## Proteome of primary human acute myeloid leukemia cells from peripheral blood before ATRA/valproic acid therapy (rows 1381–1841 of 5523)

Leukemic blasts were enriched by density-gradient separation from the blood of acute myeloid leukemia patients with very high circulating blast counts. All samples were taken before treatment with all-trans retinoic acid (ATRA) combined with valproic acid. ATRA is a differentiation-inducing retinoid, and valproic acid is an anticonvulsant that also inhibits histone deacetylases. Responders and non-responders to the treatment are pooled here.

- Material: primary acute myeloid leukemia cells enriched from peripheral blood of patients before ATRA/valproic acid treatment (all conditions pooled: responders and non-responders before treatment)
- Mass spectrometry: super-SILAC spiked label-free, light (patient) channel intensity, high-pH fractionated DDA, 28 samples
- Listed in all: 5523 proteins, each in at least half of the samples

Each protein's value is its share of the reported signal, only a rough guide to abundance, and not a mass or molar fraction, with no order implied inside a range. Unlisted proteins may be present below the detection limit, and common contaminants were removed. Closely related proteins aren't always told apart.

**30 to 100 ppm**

| Gene | Protein name |
| --- | --- |
| AAAS | Aladin |
| ABCB10 | ATP-binding cassette sub-family B member 10, mitochondrial |
| ABCD3 | ATP-binding cassette sub-family D member 3 |
| ABHD14B | Putative protein-lysine deacylase ABHD14B |
| ABRACL | Costars family protein ABRACL |
| ACBD3 | Golgi resident protein GCP60 |
| ACO1 | Cytoplasmic aconitate hydratase |
| ACOT9 | Acyl-coenzyme A thioesterase 9, mitochondrial |
| ACOX1 | Peroxisomal acyl-coenzyme A oxidase 1 |
| ACSL4 | Long-chain-fatty-acid--CoA ligase 4 |
| ADA | Adenosine deaminase |
| ADAM10 | Disintegrin and metalloproteinase domain-containing protein 10 |
| ADK | Adenosine kinase |
| ADSS2 | Adenylosuccinate synthetase isozyme 2 |
| AGK | Acylglycerol kinase, mitochondrial |
| AHCTF1 | Protein ELYS |
| AIMP1 | Aminoacyl tRNA synthase complex-interacting multifunctional protein 1 |
| AIMP2 | Aminoacyl tRNA synthase complex-interacting multifunctional protein 2 |
| AIP | AH receptor-interacting protein |
| AKAP8 | A-kinase anchor protein 8 |
| AKR1B1 | Aldo-keto reductase family 1 member B1 |
| ALDH3A2 | Aldehyde dehydrogenase family 3 member A2 |
| ALOX5 | Polyunsaturated fatty acid 5-lipoxygenase |
| ANAPC2 | Anaphase-promoting complex subunit 2 |
| ANK1 | Ankyrin-1 |
| AP1M1 | AP-1 complex subunit mu-1 |
| AP3M1 | AP-3 complex subunit mu-1 |
| APBB1IP | Amyloid beta A4 precursor protein-binding family B member 1-interacting protein |
| APPL1 | DCC-interacting protein 13-alpha |
| ARAP1 | Arf-GAP with Rho-GAP domain, ANK repeat and PH domain-containing protein 1 |
| ARHGAP25 | Rho GTPase-activating protein 25 |
| ARL6IP1 | ADP-ribosylation factor-like protein 6-interacting protein 1 |
| ARRB2 | Beta-arrestin-2 |
| ATM | Serine-protein kinase ATM |
| ATP2B4 | Plasma membrane calcium-transporting ATPase 4 |
| ATP5IF1 | ATPase inhibitor, mitochondrial |
| ATP5MK | ATP synthase F(0) complex subunit k, mitochondrial |
| ATP5PF | ATP synthase peripheral stalk subunit F6, mitochondrial |
| ATP6V1E1 | V-type proton ATPase subunit E 1 |
| ATP6V1G1 | V-type proton ATPase subunit G 1 |
| ATP6V1H | V-type proton ATPase subunit H |
| ATPAF1 | ATP synthase mitochondrial F1 complex assembly factor 1 |
| ATXN10 | Ataxin-10 |
| BAZ1A | Bromodomain adjacent to zinc finger domain protein 1A |
| BCL2L13 | Bcl-2-like protein 13 |
| BID | BH3-interacting domain death agonist |
| BIN2 | Bridging integrator 2 |
| BLM | RecQ-like DNA helicase BLM |
| BLMH | Bleomycin hydrolase |
| BOP1 | Ribosome biogenesis protein BOP1 |
| BRD4 | Bromodomain-containing protein 4 |
| BTF3L4 | Transcription factor BTF3 homolog 4 |
| BTK | Tyrosine-protein kinase BTK |
| BZW2 | eIF5-mimic protein 1 |
| CALU | Calumenin |
| CASP1 | Caspase-1 |
| CBFB | Core-binding factor subunit beta |
| CD47 | Leukocyte surface antigen CD47 |
| CDC73 | Parafibromin |
| CDK11B | Cyclin-dependent kinase 11B |
| CDKN2AIP | CDKN2A-interacting protein |
| CDV3 | Protein CDV3 homolog |
| CENPK | Centromere protein K |
| CHID1 | Chitinase domain-containing protein 1 |
| CISD1 | CDGSH iron-sulfur domain-containing protein 1 |
| CISD2 | CDGSH iron-sulfur domain-containing protein 2 |
| CMAS | N-acylneuraminate cytidylyltransferase |
| CNBP | CCHC-type zinc finger nucleic acid binding protein |
| COASY | Bifunctional coenzyme A synthase |
| COMMD5 | COMM domain-containing protein 5 |
| COMMD9 | COMM domain-containing protein 9 |
| COPS2 | COP9 signalosome complex subunit 2 |
| COPS3 | COP9 signalosome complex subunit 3 |
| COQ5 | 2-methoxy-6-polyprenyl-1,4-benzoquinol methylase, mitochondrial |
| COQ8A | Atypical kinase COQ8A, mitochondrial |
| COQ9 | Ubiquinone biosynthesis protein COQ9, mitochondrial |
| CPPED1 | Serine/threonine-protein phosphatase CPPED1 |
| CPVL | Probable serine carboxypeptidase CPVL |
| CREB1 | Cyclic AMP-responsive element-binding protein 1 |
| CRNKL1 | Crooked neck-like protein 1 |
| CRYZ | Quinone oxidoreductase |
| CSDE1 | Cold shock domain-containing protein E1 |
| CSNK2A2 | Casein kinase II subunit alpha' |
| CSTF2 | Cleavage stimulation factor subunit 2 |
| CTCF | Transcriptional repressor CTCF |
| CTPS1 | CTP synthase 1 |
| CTSH | Pro-cathepsin H |
| CUL3 | Cullin-3 |
| CWC15 | Spliceosome-associated protein CWC15 homolog |
| CYB5R1 | NADH-cytochrome b5 reductase 1 |
| CYBA | Cytochrome b-245 light chain |
| CYBC1 | Cytochrome b-245 chaperone 1 |
| CYFIP1 | Cytoplasmic FMR1-interacting protein 1 |
| DDT/DDTL | D-dopachrome decarboxylase |
| DDX24 | ATP-dependent RNA helicase DDX24 |
| DDX27 | Probable ATP-dependent RNA helicase DDX27 |
| DDX47 | Probable ATP-dependent RNA helicase DDX47 |
| DDX50 | ATP-dependent RNA helicase DDX50 |
| DGLUCY | D-glutamate cyclase, mitochondrial |
| DHX16 | Pre-mRNA-splicing factor ATP-dependent RNA helicase DHX16 |
| DIDO1 | Death-inducer obliterator 1 |
| DIS3 | Exosome complex exonuclease RRP44 |
| DNAJA2 | DnaJ homolog subfamily A member 2 |
| DNAJC10 | DnaJ homolog subfamily C member 10 |
| DNAJC11 | DnaJ homolog subfamily C member 11 |
| DNAJC3 | DnaJ homolog subfamily C member 3 |
| DNAJC7 | DnaJ homolog subfamily C member 7 |
| DNPEP | Aspartyl aminopeptidase |
| DOCK11 | Dedicator of cytokinesis protein 11 |
| DPM1 | Dolichol-phosphate mannosyltransferase subunit 1 |
| DPY30 | Protein dpy-30 homolog |
| DR1 | Protein Dr1 |
| DTYMK | Thymidylate kinase |
| DUT | Deoxyuridine 5'-triphosphate nucleotidohydrolase, mitochondrial |
| ECHDC1 | Ethylmalonyl-CoA decarboxylase |
| ECPAS | Proteasome adapter and scaffold protein ECM29 |
| EDF1 | Endothelial differentiation-related factor 1 |
| EEA1 | Early endosome antigen 1 |
| EIF1AX | Eukaryotic translation initiation factor 1A, X-chromosomal |
| EIF2A | Eukaryotic translation initiation factor 2A |
| EIF3J | Eukaryotic translation initiation factor 3 subunit J |
| EIF4B | Eukaryotic translation initiation factor 4B |
| ELOB | Elongin-B |
| ELOC | Elongin-C |
| EPHX1 | Epoxide hydrolase 1 |
| ETFDH | Electron transfer flavoprotein-ubiquinone oxidoreductase, mitochondrial |
| ETV6 | Transcription factor ETV6 |
| EXOSC10 | Exosome complex component 10 |
| EXOSC3 | Exosome complex component RRP40 |
| FAF2 | FAS-associated factor 2 |
| FAHD1 | Oxaloacetate tautomerase FAHD1, mitochondrial |
| FAM162A | Protein FAM162A |
| FDXR | NADPH:adrenodoxin oxidoreductase, mitochondrial |
| FIS1 | Mitochondrial fission 1 protein |
| FKBP3 | Peptidyl-prolyl cis-trans isomerase FKBP3 |
| FKBP8 | Peptidyl-prolyl cis-trans isomerase FKBP8 |
| FUBP3 | Far upstream element-binding protein 3 |
| FXR1 | RNA-binding protein FXR1 |
| G3BP2 | Ras GTPase-activating protein-binding protein 2 |
| GALK1 | Galactokinase |
| GALNT2 | Polypeptide N-acetylgalactosaminyltransferase 2 |
| GATAD2A | Transcriptional repressor p66-alpha |
| GATAD2B | Transcriptional repressor p66-beta |
| GDI1 | Rab GDP dissociation inhibitor alpha |
| GFM1 | Elongation factor G, mitochondrial |
| GIMAP1 | GTPase IMAP family member 1 |
| GIT2 | ARF GTPase-activating protein GIT2 |
| GM2A | Ganglioside GM2 activator |
| GMFB | Glia maturation factor beta |
| GNA13 | Guanine nucleotide-binding protein subunit alpha-13 |
| GNAQ | Guanine nucleotide-binding protein G(q) subunit alpha |
| GNAS | Guanine nucleotide-binding protein G(s) subunit alpha isoforms short |
| GNB4 | Guanine nucleotide-binding protein subunit beta-4 |
| GNG5 | Guanine nucleotide-binding protein G(I)/G(S)/G(O) subunit gamma-5 |
| GNL3 | Guanine nucleotide-binding protein-like 3 |
| GOLGB1 | Golgin subfamily B member 1 |
| GOLPH3 | Golgi phosphoprotein 3 |
| GORASP2 | Golgi reassembly-stacking protein 2 |
| GPS1 | COP9 signalosome complex subunit 1 |
| GRN | Progranulin |
| GSPT1 | Eukaryotic peptide chain release factor GTP-binding subunit ERF3A |
| GSS | Glutathione synthetase |
| GTF2F1 | General transcription factor IIF subunit 1 |
| GTF3C1 | General transcription factor 3C polypeptide 1 |
| GTPBP4 | GTP-binding protein 4 |
| GYS1 | Glycogen [starch] synthase, muscle |
| H6PD | GDH/6PGL endoplasmic bifunctional protein |
| HACD3 | Very-long-chain (3R)-3-hydroxyacyl-CoA dehydratase 3 |
| HARS1 | Histidine--tRNA ligase, cytoplasmic |
| HCK | Tyrosine-protein kinase HCK |
| HDGFL2 | Hepatoma-derived growth factor-related protein 2 |
| HINT2 | Adenosine 5'-monophosphoramidase HINT2 |
| HK2 | Hexokinase-2 |
| HP | Haptoglobin |
| IL6ST | Interleukin-6 receptor subunit beta |
| ILK | Scaffold protein ILK |
| ILKAP | Integrin-linked kinase-associated serine/threonine phosphatase 2C |
| ILVBL | 2-hydroxyacyl-CoA lyase 2 |
| INTS3 | Integrator complex subunit 3 |
| ITGA2B | Integrin alpha-IIb |
| ITGA5 | Integrin alpha-5 |
| ITGB3 | Integrin beta-3 |
| ITPR1 | Inositol 1,4,5-trisphosphate-gated calcium channel ITPR1 |
| KATNAL2 | Katanin p60 ATPase-containing subunit A-like 2 |
| KPNA3 | Importin subunit alpha-4 |
| LACTB | Serine beta-lactamase-like protein LACTB, mitochondrial |
| LAMTOR2 | Ragulator complex protein LAMTOR2 |
| LAMTOR4 | Ragulator complex protein LAMTOR4 |
| LAMTOR5 | Ragulator complex protein LAMTOR5 |
| LARP1 | La-related protein 1 |
| LAS1L | Ribosomal biogenesis protein LAS1L |
| LPCAT3 | Lysophospholipid acyltransferase 5 |
| LRP1 | Prolow-density lipoprotein receptor-related protein 1 |
| LSM2 | U6 snRNA-associated Sm-like protein LSm2 |
| LSM4 | U6 snRNA-associated Sm-like protein LSm4 |
| LSM8 | U6 snRNA-associated Sm-like protein LSm8 |
| LY75 | Lymphocyte antigen 75 |
| LYAR | Cell growth-regulating nucleolar protein |
| M6PR | Cation-dependent mannose-6-phosphate receptor |
| MACROH2A2 | Core histone macro-H2A.2 |
| MAGT1 | Dolichyl-diphosphooligosaccharide--protein glycosyltransferase subunit MAGT1 |
| MAP4 | Microtubule-associated protein 4 |
| MAT2A | S-adenosylmethionine synthase isoform type-2 |
| MCTS1 | Malignant T-cell-amplified sequence 1 |
| MCU | Calcium uniporter protein, mitochondrial |
| MDC1 | Mediator of DNA damage checkpoint protein 1 |
| MDN1 | Midasin |
| MECP2 | Methyl-CpG-binding protein 2 |
| METAP1 | Methionine aminopeptidase 1 |
| MFAP1 | Microfibrillar-associated protein 1 |
| MFSD10 | Major facilitator superfamily domain-containing protein 10 |
| MGST1 | Microsomal glutathione S-transferase 1 |
| MGST3 | Glutathione S-transferase 3, mitochondrial |
| MIX23 | Protein MIX23 |
| MORC3 | MORC family CW-type zinc finger protein 3 |
| MPDU1 | Mannose-P-dolichol utilization defect 1 protein |
| MRPL1 | Large ribosomal subunit protein uL1m |
| MRPL11 | Large ribosomal subunit protein uL11m |
| MRPL4 | Large ribosomal subunit protein uL4m |
| MRPL44 | Large ribosomal subunit protein mL44 |
| MRPS22 | Small ribosomal subunit protein mS22 |
| MRPS9 | Small ribosomal subunit protein uS9m |
| MSH6 | DNA mismatch repair protein Msh6 |
| MTOR | Serine/threonine-protein kinase mTOR |
| MTX2 | Metaxin-2 |
| MXRA5 | Matrix-remodeling-associated protein 5 |
| MYADM | Myeloid-associated differentiation marker |
| MYCBP2 | E3 ubiquitin-protein ligase MYCBP2 |
| NAA15 | N-alpha-acetyltransferase 15, NatA auxiliary subunit |
| NADK2 | NAD kinase 2, mitochondrial |
| NAE1 | NEDD8-activating enzyme E1 regulatory subunit |
| NAGK | N-acetyl-D-glucosamine kinase |
| NAMPT | Nicotinamide phosphoribosyltransferase |
| NANS | N-acetylneuraminate-9-phosphate synthase |
| NCF2 | Neutrophil cytosol factor 2 |
| NCF4 | Neutrophil cytosol factor 4 |
| NCKAP1L | Nck-associated protein 1-like |
| NCLN | BOS complex subunit NCLN |
| NCSTN | Nicastrin |
| NDUFA12 | NADH dehydrogenase [ubiquinone] 1 alpha subcomplex subunit 12 |
| NDUFA3 | NADH dehydrogenase [ubiquinone] 1 alpha subcomplex subunit 3 |
| NDUFAB1 | Acyl carrier protein, mitochondrial |
| NDUFB11 | NADH dehydrogenase [ubiquinone] 1 beta subcomplex subunit 11, mitochondrial |
| NDUFB8 | NADH dehydrogenase [ubiquinone] 1 beta subcomplex subunit 8, mitochondrial |
| NDUFS5 | NADH dehydrogenase [ubiquinone] iron-sulfur protein 5 |
| NDUFV2 | NADH dehydrogenase [ubiquinone] flavoprotein 2, mitochondrial |
| NDUFV3 | NADH dehydrogenase [ubiquinone] flavoprotein 3, mitochondrial |
| NEDD8 | Ubiquitin-like protein NEDD8 |
| NEK9 | Serine/threonine-protein kinase Nek9 |
| NFKB1 | Nuclear factor NF-kappa-B p105 subunit |
| NIPBL | Nipped-B-like protein |
| NIT2 | Omega-amidase NIT2 |
| NOC2L | Nucleolar complex protein 2 homolog |
| NOL6 | Nucleolar protein 6 |
| NOP10 | H/ACA ribonucleoprotein complex subunit 3 |
| NSFL1C | NSFL1 cofactor p47 |
| NUDT5 | ADP-sugar pyrophosphatase |
| NUP188 | Nucleoporin NUP188 |
| NUP54 | Nucleoporin p54 |
| NUP85 | Nuclear pore complex protein Nup85 |
| NUTF2 | Nuclear transport factor 2 |
| OAT | Ornithine aminotransferase, mitochondrial |
| OGT | UDP-N-acetylglucosamine--peptide N-acetylglucosaminyltransferase 110 kDa subunit |
| OSBPL8 | Oxysterol-binding protein-related protein 8 |
| P4HA1 | Prolyl 4-hydroxylase subunit alpha-1 |
| PABPC4 | Polyadenylate-binding protein 4 |
| PACSIN2 | Protein kinase C and casein kinase substrate in neurons protein 2 |
| PAF1 | RNA polymerase II-associated factor 1 homolog |
| PAFAH1B1 | Platelet-activating factor acetylhydrolase IB subunit beta |
| PAFAH1B3 | Platelet-activating factor acetylhydrolase IB subunit alpha1 |
| PCCB | Propionyl-CoA carboxylase beta chain, mitochondrial |
| PCYOX1L | Prenylcysteine oxidase 1-like |
| PCYT1A | Choline-phosphate cytidylyltransferase A |
| PDCD10 | Programmed cell death protein 10 |
| PEF1 | Peflin |
| PEPD | Xaa-Pro dipeptidase |
| PF4 | Platelet factor 4 |
| PGAM5 | Serine/threonine-protein phosphatase PGAM5, mitochondrial |
| PGRMC2 | Membrane-associated progesterone receptor component 2 |
| PHF5A | PHD finger-like domain-containing protein 5A |
| PHF6 | PHD finger protein 6 |
| PICALM | Phosphatidylinositol-binding clathrin assembly protein |
| PIGK | GPI-anchor transamidase |
| PIGS | GPI-anchor transamidase component PIGS |
| PKN1 | Serine/threonine-protein kinase N1 |
| PLBD2 | Putative phospholipase B-like 2 |
| PLCG2 | 1-phosphatidylinositol 4,5-bisphosphate phosphodiesterase gamma-2 |
| PLD4 | 5'-3' exonuclease PLD4 |
| PLOD3 | Multifunctional procollagen lysine hydroxylase and glycosyltransferase LH3 |
| PNPT1 | Polyribonucleotide nucleotidyltransferase 1, mitochondrial |
| POGZ | Pogo transposable element with ZNF domain |
| POLD1 | DNA polymerase delta catalytic subunit |
| POLR1A | DNA-directed RNA polymerase I subunit RPA1 |
| POLR1C | DNA-directed RNA polymerases I and III subunit RPAC1 |
| POLR2C | DNA-directed RNA polymerase II subunit RPB3 |
| POLR2E | DNA-directed RNA polymerases I, II, and III subunit RPABC1 |
| POLR2H | DNA-directed RNA polymerases I, II, and III subunit RPABC3 |
| PPIH | Peptidyl-prolyl cis-trans isomerase H |
| PPM1F | Protein phosphatase 1F |
| PPP1R7 | Protein phosphatase 1 regulatory subunit 7 |
| PPP1R8 | Nuclear inhibitor of protein phosphatase 1 |
| PPP2R2A | Serine/threonine-protein phosphatase 2A 55 kDa regulatory subunit B alpha isoform |
| PPP3CA | Protein phosphatase 3 catalytic subunit alpha |
| PPP4C | Serine/threonine-protein phosphatase 4 catalytic subunit |
| PPP6C | Serine/threonine-protein phosphatase 6 catalytic subunit |
| PPP6R1 | Serine/threonine-protein phosphatase 6 regulatory subunit 1 |
| PQBP1 | Polyglutamine-binding protein 1 |
| PREB | Guanine nucleotide-exchange factor SEC12 |
| PRKACB | cAMP-dependent protein kinase catalytic subunit beta |
| PRMT5 | Protein arginine N-methyltransferase 5 |
| PRRC2C | Protein PRRC2C |
| PSMB10 | Proteasome subunit beta type-10 |
| PSMB6 | Proteasome subunit beta type-6 |
| PSMD8 | 26S proteasome non-ATPase regulatory subunit 8 |
| PSME3 | Proteasome activator complex subunit 3 |
| PTCD3 | Small ribosomal subunit protein mS39 |
| PTDSS1 | Phosphatidylserine synthase 1 |
| PTGES2 | Prostaglandin E synthase 2 |
| PTK2B | Protein-tyrosine kinase 2-beta |
| PTPA | Serine/threonine-protein phosphatase 2A activator |
| PTPN1 | Tyrosine-protein phosphatase non-receptor type 1 |
| PUM3 | Pumilio homolog 3 |
| PUS1 | Pseudouridylate synthase 1 homolog |
| PWP2 | Periodic tryptophan protein 2 homolog |
| PYGB | Glycogen phosphorylase, brain form |
| QKI | KH domain-containing RNA-binding protein QKI |
| RAB18 | Ras-related protein Rab-18 |
| RAB21 | Ras-related protein Rab-21 |
| RAB44 | Ras-related protein Rab-44 |
| RAD23B | UV excision repair protein RAD23 homolog B |
| RAP2B | Ras-related protein Rap-2b |
| RBM12 | RNA-binding protein 12 |
| RBM15 | RNA-binding protein 15 |
| RBM22 | Pre-mRNA-splicing factor RBM22 |
| RBM26 | RNA-binding protein 26 |
| RBP4 | Retinol-binding protein 4 |
| RCSD1 | CapZ-interacting protein |
| RDH11 | Retinol dehydrogenase 11 |
| RFC2 | Replication factor C subunit 2 |
| RFC3 | Replication factor C subunit 3 |
| RFC5 | Replication factor C subunit 5 |
| RHOT2 | Mitochondrial Rho GTPase 2 |
| RNASEH2A | Ribonuclease H2 subunit A |
| RP2 | Protein XRP2 |
| RPA3 | Replication protein A 14 kDa subunit |
| RPS27 | Small ribosomal subunit protein eS27 |
| RPS6KA3 | Ribosomal protein S6 kinase alpha-3 |
| RRP1B | Ribosomal RNA processing protein 1 homolog B |
| RRS1 | Ribosome biogenesis regulatory protein homolog |
| RSF1 | Remodeling and spacing factor 1 |
| RUFY1 | RUN and FYVE domain-containing protein 1 |
| S100A12 | Protein S100-A12 |
| SEC23B | Protein transport protein Sec23B |
| SEC62 | Translocation protein SEC62 |
| SEC63 | Translocation protein SEC63 homolog |
| SEL1L | Protein sel-1 homolog 1 |
| SEPTIN11 | Septin-11 |
| SERPINH1 | Serpin H1 |
| SH3BP1 | SH3 domain-binding protein 1 |
| SH3GLB1 | Endophilin-B1 |
| SHOX2 | Short stature homeobox protein 2 |
| SIRPA | Tyrosine-protein phosphatase non-receptor type substrate 1 |
| SLC25A10 | Mitochondrial dicarboxylate carrier |
| SLC25A12 | Electrogenic aspartate/glutamate antiporter SLC25A12, mitochondrial |
| SLC25A13 | Electrogenic aspartate/glutamate antiporter SLC25A13, mitochondrial |
| SLC4A2 | Anion exchange protein 2 |
| SLIRP | SRA stem-loop-interacting RNA-binding protein, mitochondrial |
| SLTM | SAFB-like transcription modulator |
| SMARCA4 | SWI/SNF-related matrix-associated actin-dependent regulator of chromatin subfamily A member 4 |
| SMC4 | Structural maintenance of chromosomes protein 4 |
| SNAP23 | Synaptosomal-associated protein 23 |
| SNX2 | Sorting nexin-2 |
| SNX3 | Sorting nexin-3 |
| SNX5 | Sorting nexin-5 |
| SNX6 | Sorting nexin-6 |
| SORD | Sorbitol dehydrogenase |
| SORL1 | Sortilin-related receptor |
| SPCS1 | Signal peptidase complex subunit 1 |
| SPTB | Spectrin beta chain, erythrocytic |
| SPTLC1 | Serine palmitoyltransferase 1 |
| SPTLC2 | Serine palmitoyltransferase 2 |
| SRM | Spermidine synthase |
| STAT5A | Signal transducer and activator of transcription 5A |
| STIM1 | Stromal interaction molecule 1 |
| STK10 | Serine/threonine-protein kinase 10 |
| STK26 | Serine/threonine-protein kinase 26 |
| STRBP | Spermatid perinuclear RNA-binding protein |
| STRN | Striatin |
| SUGT1 | Protein SGT1 homolog |
| SYNE3 | Nesprin-3 |
| SYPL1 | Synaptophysin-like protein 1 |
| TAP2 | Antigen peptide transporter 2 |
| TBCA | Tubulin-specific chaperone A |
| TBRG4 | FAST kinase domain-containing protein 4 |
| TERF2IP | Telomeric repeat-binding factor 2-interacting protein 1 |
| TEX10 | Testis-expressed protein 10 |
| TGFB1 | Transforming growth factor beta-1 proprotein |
| THOP1 | Thimet oligopeptidase |
| THYN1 | Thymocyte nuclear protein 1 |
| TIMM13 | Mitochondrial import inner membrane translocase subunit Tim13 |
| TIMM50 | Mitochondrial import inner membrane translocase subunit TIM50 |
| TKFC | Triokinase/FMN cyclase |
| TM9SF4 | Transmembrane 9 superfamily member 4 |
| TMEM109 | Voltage-gated monoatomic cation channel TMEM109 |
| TMEM205 | Transmembrane protein 205 |
| TMEM33 | Transmembrane protein 33 |
| TMSB4X | Thymosin beta-4 |
| TMX3 | Protein disulfide-isomerase TMX3 |
| TNIK | TRAF2 and NCK-interacting protein kinase |
| TOLLIP | Toll-interacting protein |
| TOM1 | Target of Myb1 membrane trafficking protein |
| TOR4A | Torsin-4A |
| TRA2A | Transformer-2 protein homolog alpha |
| TRAF3IP3 | TRAF3-interacting JNK-activating modulator |
| TRIP12 | E3 ubiquitin-protein ligase TRIP12 |
| TRMT10C | tRNA methyltransferase 10 homolog C |
| TRRAP | Transformation/transcription domain-associated protein |
| TSNAX | Translin-associated protein X |
| TUBA1C | Tubulin alpha-1C chain |
| TUBG1/TUBG2 | Tubulin gamma-1 chain |
| TXNDC12 | Thioredoxin domain-containing protein 12 |
| TXNRD2 | Thioredoxin reductase 2, mitochondrial |
| UBA3 | NEDD8-activating enzyme E1 catalytic subunit |
| UBA6 | Ubiquitin-like modifier-activating enzyme 6 |
| UBE2V1 | Ubiquitin-conjugating enzyme E2 variant 1 |
| UBQLN1 | Ubiquilin-1 |
| UBQLN4 | Ubiquilin-4 |
| UFM1 | Ubiquitin-fold modifier 1 |
| UMPS | Uridine 5'-monophosphate synthase |
| UQCRQ | Cytochrome b-c1 complex subunit 8 |
| UROD | Uroporphyrinogen decarboxylase |
| USP10 | Ubiquitin carboxyl-terminal hydrolase 10 |
| USP15 | Ubiquitin carboxyl-terminal hydrolase 15 |
| USP48 | Ubiquitin carboxyl-terminal hydrolase 48 |
| VAMP3 | Vesicle-associated membrane protein 3 |
| VAMP7 | Vesicle-associated membrane protein 7 |
| VAV1 | Proto-oncogene vav |
| VIRMA | Protein virilizer homolog |
| VPS13C | Intermembrane lipid transfer protein VPS13C |
| VPS4B | Vacuolar protein sorting-associated protein 4B |
| WAS | Actin nucleation-promoting factor WAS |
| WASF2 | Actin-binding protein WASF2 |
| WASHC4 | WASH complex subunit 4 |
| WASHC5 | WASH complex subunit 5 |
| WBP11 | WW domain-binding protein 11 |
| WDR12 | Ribosome biogenesis protein WDR12 |
| WDR18 | WD repeat-containing protein 18 |
| WDR3 | WD repeat-containing protein 3 |
| WDR36 | WD repeat-containing protein 36 |
| WDR75 | WD repeat-containing protein 75 |
| WDR82 | WD repeat-containing protein 82 |
| XAB2 | Pre-mRNA-splicing factor SYF1 |
| ZC3HAV1 | Zinc finger CCCH-type antiviral protein 1 |
| ZCCHC8 | Zinc finger CCHC domain-containing protein 8 |
| ZFR | Zinc finger RNA-binding protein |
| ZMPSTE24 | CAAX prenyl protease 1 homolog |
| ZNF22 | Zinc finger protein 22 |
| ZNF326 | DBIRD complex subunit ZNF326 |
| ZNF512 | Zinc finger protein 512 |
| ZNF638 | Zinc finger protein 638 |
| ZRANB2 | Zinc finger Ran-binding domain-containing protein 2 |